## 40S ribosomal protein S24 (Os02g0229000) in Oryza sativa

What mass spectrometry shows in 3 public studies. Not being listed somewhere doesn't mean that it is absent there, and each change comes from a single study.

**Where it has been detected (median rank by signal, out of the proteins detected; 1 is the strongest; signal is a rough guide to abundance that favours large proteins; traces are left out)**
* leaf	no. 1200 of 7000 (2 studies, 540 to 1900)
* shoot (Oryza sativa with Rhizoctonia solani)	no. 1700 of 4300 (1 study)
* shoot	no. 1800 of 4300 (1 study)

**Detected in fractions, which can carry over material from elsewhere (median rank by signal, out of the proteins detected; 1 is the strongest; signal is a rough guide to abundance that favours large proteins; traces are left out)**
* shoot, extracellular vesicles (Oryza sativa with Rhizoctonia solani)	no. 940 of 3300 (1 study)

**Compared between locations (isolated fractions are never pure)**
* seed vs leaf [Oryza sativa]: 5.7× higher (n=3)